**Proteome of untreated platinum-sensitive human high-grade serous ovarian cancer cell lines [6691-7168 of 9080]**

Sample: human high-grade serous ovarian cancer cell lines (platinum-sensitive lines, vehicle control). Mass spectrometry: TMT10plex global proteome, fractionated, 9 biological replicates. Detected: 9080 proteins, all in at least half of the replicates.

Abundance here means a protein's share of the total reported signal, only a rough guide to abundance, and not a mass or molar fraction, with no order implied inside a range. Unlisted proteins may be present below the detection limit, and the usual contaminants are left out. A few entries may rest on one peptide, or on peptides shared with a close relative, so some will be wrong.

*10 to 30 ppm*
* ABAT
* ABHD4
* ABRAXAS1
* ABTB2
* ACD
* ACVR2A
* ACYP1
* ADAT1
* ADAT2
* ADCK5
* ADGRF1
* ADPRH
* AIRIM
* ALKBH6
* AMZ2
* ANAPC16
* ANK1
* ANKRD13C
* ANKRD30A
* AP5S1
* APBA2
* APEX2
* ARHGAP11A
* ARHGAP32
* ARHGAP39
* ARHGAP4
* ARL2BP
* ARMCX2
* ARMCX5
* ASXL2
* ATP5PF
* ATP7A
* ATP9A
* ATPAF2
* ATPSCKMT
* ATXN1L
* ATXN7L3B
* AZI2
* B3GALNT1
* BAZ2B
* BCOR
* BMPR2
* BOLA1
* BORCS6
* BPGM
* C15orf39
* C19orf25
* C2CD2
* C4orf33
* C5orf24
* C8orf82
* CAMKK2
* CARD11
* CARD19
* CBFA2T2
* CBX2
* CCDC117
* CCDC127
* CCDC59
* CCNC
* CD99
* CD99L2
* CDAN1
* CDC42SE2
* CDC6
* CDCA7L
* CDK18
* CDKN1B
* CDKN2AIPNL
* CEP120
* CEP95
* CERS1
* CHRAC1
* CHST12
* CHST3
* CHURC1
* CLCN3
* CLDN4
* CLK2
* CLU
* CMC1
* CMIP
* CMPK2
* CMTM6
* CNTNAP1
* COMMD3-BMI1
* COP1
* CORO6
* COX19
* COX6A1
* CPNE7
* CRADD
* CRCP
* CREM
* CROCC
* CRTC1
* CRY1
* CRYL1
* CSNK1G1
* CST3
* CTDSP1
* CTDSPL
* CYLD
* CYTH3
* DDHD1
* DEGS1
* DENND5A
* DENND5B
* DEPDC1
* DGKQ
* DHRSX
* DIPK1A
* DNAJC17
* DPY30
* DTWD2
* DTX2
* DVL1
* E2F4
* EAPP
* EBAG9
* ECHDC3
* EEPD1
* EI24
* ELAVL2
* ELOVL7
* ELP5
* ERBB4
* ERICH1
* ERRFI1
* EXT1
* EXTL2
* EZH1
* FAAP100
* FAM171A1
* FAM204A
* FAM3A
* FAM8A1
* FBXO9
* FCGRT
* FCSK
* FGF2
* FLJ22184
* FOXM1
* FRAS1
* FRY
* FUT11
* FZD10
* FZD2
* GABPB2
* GAS8
* GDE1
* GEMIN7
* GEMIN8
* GHDC
* GLA
* GLIPR1
* GLRX
* GOLGA7
* GON7
* GPR180
* GRAMD1C
* GTF2IRD1
* GTPBP2
* Methyltransferase domain-containing protein (H3BQF6)
* HACD2
* HASPIN
* HCFC2
* HDAC8
* HDAC9
* HINT3
* HIRIP3
* HIVEP1
* HMGCR
* HPSE
* HSD17B8
* ICA1
* ICMT
* IFI44
* IFRD2
* IFT43
* IFT88
* IGFBP4
* IKBKE
* IL4I1
* ING1
* ING3
* INHBA
* INO80B
* INO80C
* IPP
* ISOC2
* ITGB2
* ITPKA
* ITPKC
* ITPRIPL2
* JADE1
* JAGN1
* JUNB
* KANSL2
* KAT5
* KAT6B
* KAZN
* KCNIP4
* KCNMA1
* KCNN4
* KCTD4
* KLF3
* KLHL22
* LATS1
* LDB1
* LIAS
* LIAT1
* LPIN2
* LRP10
* LRRC41
* LYSMD2
* MAD2L2
* MAFF
* MAN2A2
* MAP1LC3A
* MAPDA
* MAPK8IP1
* MASP1
* MATK
* MDK
* MEA1
* MED22
* MED26
* MED31
* MED9
* METTL17
* MEX3D
* MIEF2
* MINDY1
* MINDY3
* MLX
* MOCS2
* MPV17L2
* MRPL55
* MRPS14
* MT1F
* MTFP1
* MTFR2
* MTNAP1
* MTUS1
* MZT1
* N4BP2L2
* NAF1
* NDUFA11
* NDUFB8
* NDUFC1
* NEB
* NEK4
* NFATC3
* NGRN
* NHSL2
* NME3
* NOL4
* NOMO1
* NOTCH3
* NOVA2
* NPHP3
* NR2F2
* NTAN1
* NUS1
* OAS1
* OSGEPL1
* OSMR
* OTUB2
* OTUD5
* P4HTM
* PABIR1
* PABIR2
* PACC1
* PALM
* PDE1C
* PDE6D
* PDZK1IP1
* PEX16
* PHF19
* PIAS1
* PIAS2
* PIAS3
* PIGG
* PKD2
* PLCE1
* PLCH1
* PLGRKT
* PLXNB1
* PNMA1
* POC5
* POF1B
* POLD4
* POLR1H
* POLR2L
* POLR3K
* POM121C
* PPCDC
* PPFIBP2
* PPP1R11
* PPP1R12B
* PPP1R16A
* PPP2CB
* PPP2R3C
* PPP3CC
* PRDM2
* PREX2
* PTOV1
* PTPRS
* PTTG1
* PYCARD
* R3HCC1L
* R3HDM4
* RAB17
* RAB28
* RAB30
* RAB6B
* RAD54L
* RAPGEF1
* RASSF8
* RBFA
* RBP7
* RCOR2
* RERE
* RETREG2
* RFT1
* RFWD3
* RGS19
* RGS3
* RHOD
* RMDN2
* RMI1
* RNF10
* RNF139
* RNF7
* RPUSD1
* RRP36
* RTL8C
* RTTN
* RUFY3
* RUNX1
* RWDD2A
* RWDD2B
* RYBP
* S100A3
* SC5D
* SCARA3
* SCRN3
* SEC11C
* SECISBP2
* SECISBP2L
* SEL1L3
* SENP8
* SERPINB7
* SETD9
* SETMAR
* SEZ6L2
* SFR1
* SFXN2
* SFXN4
* SFXN5
* SHFL
* SIAE
* SIGIRR
* SIX1
* SIX5
* SLC35A3
* SLC35F6
* SLC38A2
* SLC39A11
* SLC44A1
* SLC5A3
* SLC5A6
* SMC1B
* SMIM20
* SMUG1
* SNCA
* SORBS1
* SP140L
* SP2
* SPNS1
* SPON1
* SPOP
* SPRYD3
* SPTA1
* SSNA1
* STK11
* STMN3
* SULT2B1
* SUMO2
* SVIP
* SYNE3
* SYNGAP1
* SYP
* TAB2
* TADA3
* TAF12
* TAF1C
* TAF8
* TBC1D22B
* TCEAL3
* TCTN2
* TECPR1
* TENT2
* TFDP1
* TGFB1
* TGFB2
* TGIF1
* THAP11
* THEMIS2
* THTPA
* THY1
* TIMM10B
* TIMM17A
* TIMP1
* TMC4
* TMCC1
* TMEM160
* TMEM185B
* TMEM63B
* TNFAIP8
* TNFRSF12A
* TNK1
* TNK2
* TRAF3IP2
* TRAF4
* TRIM41
* TRIM8
* TRMT2B
* TSPAN6
* TTC7B
* TUBB4A
* TULP3
* UBE2G2
* UBXN2B
* UBXN8
* UGCG
* UPF3A
* UPRT
* UQCR10
* USF2
* VDR
* VGF
* VHL
* VPS54
* WDR54
* WDR73
* WDR83
* WFDC2
* WIPI1
* WRAP73
* WWC3
* YBEY
* YIF1A
* YIPF1
* YIPF4
* YPEL5
* YY1AP1
* ZBTB2
* ZBTB7A
* ZBTB8OS
* ZC2HC1A
* ZCCHC4
* ZCCHC7
* ZDHHC17
* ZFP36L1
* ZFP36L2
* ZFP64
* ZFYVE27
* ZNF146
* ZNF24
* ZNF280D
* ZNF629
* ZNF668
* ZNF706
* ZNF740
* ZNHIT3
* ZSCAN18